# UDP-arabinopyranose mutase (TRAES_3BF003200130CFD_c1), Triticum aestivum [A0A077RVB3]

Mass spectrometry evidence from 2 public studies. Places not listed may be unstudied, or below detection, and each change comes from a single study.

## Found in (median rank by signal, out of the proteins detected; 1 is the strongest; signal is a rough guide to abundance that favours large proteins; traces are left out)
• root; no. 120 of 6100 (1 study)
• leaf; no. 2600 of 4100 (1 study)

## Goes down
• drought (20% PEG-6000, 8 days) vs control [leaves of hydroponically grown wheat seedlings (cultivar Leningradskaya 6)]: 1.3x (n=3)